== Proteins captured by the ether probe Metro-P3 in live Helicobacter pylori 26695 ==

Metronidazole is a 5-nitroimidazole prodrug that is reduced in the bacterium to reactive intermediates that can attach to cysteines. Metro-P3 is an alkynylated propargyl ether derivative of metronidazole with markedly higher antibacterial potency. Live H. pylori cells were treated with Metro-P3 or solvent, and labelled proteins were clicked to biotin azide, pulled down on avidin beads and identified by label-free mass spectrometry.

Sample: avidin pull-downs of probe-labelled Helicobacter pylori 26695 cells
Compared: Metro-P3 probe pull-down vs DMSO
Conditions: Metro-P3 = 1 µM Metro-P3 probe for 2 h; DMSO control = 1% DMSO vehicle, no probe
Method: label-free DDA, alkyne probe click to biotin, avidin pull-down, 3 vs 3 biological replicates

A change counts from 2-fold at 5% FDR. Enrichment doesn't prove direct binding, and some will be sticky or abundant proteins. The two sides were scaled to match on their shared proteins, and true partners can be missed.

Of 828 proteins tested, 13 were enriched.

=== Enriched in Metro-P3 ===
tpx, Thiol peroxidase [O25151]; 35×, 3/3 agree, q=5e-08
groEL, Chaperonin GroEL [P42383]; 3.7×, 3/3 agree, q=0.0001
copP, COP-associated protein [Q48271]; 2.8×, 3/3 agree, q=0.001
HP_0902, Cupin type-2 domain-containing protein [O25562]; 2.5×, 3/3 agree, q=0.0002
rplX, Large ribosomal subunit protein uL24 [P56049]; 2.5×, 3/3 agree, q=0.0002
infA, Translation initiation factor IF-1 [P65108]; 2.4×, 3/3 agree, q=0.002
slyD, FKBP-type peptidyl-prolyl cis-trans isomerase SlyD [O25748]; 2.2×, 3/3 agree, q=0.001
acpP, Acyl carrier protein [P56464]; 2.1×, 3/3 agree, q=0.0005
ppiA, Peptidyl-prolyl cis-trans isomerase [O25982]; 2.1×, 3/3 agree, q=0.0001
HP_0129, DUF1104 domain-containing protein [O24943]; 2.1×, 3/3 agree, q=0.0005
HP_0565, DUF417 domain-containing protein [O25289]; 2.1×, 3/3 agree, q=0.002
HP_0408, Uncharacterized protein [O25164]; 2×, 3/3 agree, q=0.003
HP_0543, Cag pathogenicity island protein (Cag22) [O25276]; 2×, 3/3 agree, q=0.002

Thiol peroxidase is by far the most strongly enriched protein, followed by the chaperonin GroEL; both belong to the oxidative stress response and the thiol peroxidase is modified at its active-site cysteine. The weaker hits are mostly small proteins such as SlyD, PpiA, IF-1 and acyl carrier protein.